# PC 16:1_20:3

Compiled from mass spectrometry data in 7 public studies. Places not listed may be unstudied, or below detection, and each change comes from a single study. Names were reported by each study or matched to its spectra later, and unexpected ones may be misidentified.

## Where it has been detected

- MDA-MB-231 cells (Homo sapiens) [2 studies]
- tongue (Homo sapiens) [1 study]
- dedifferentiated liposarcoma cells (Homo sapiens) [1 study]
- U2OS cells (Homo sapiens) [1 study]
- embryonic fibroblasts (Mus musculus) [1 study]
- KPC cells (Mus musculus) [1 study]
- cultured cells (Mycoplasma mycoides) [1 study]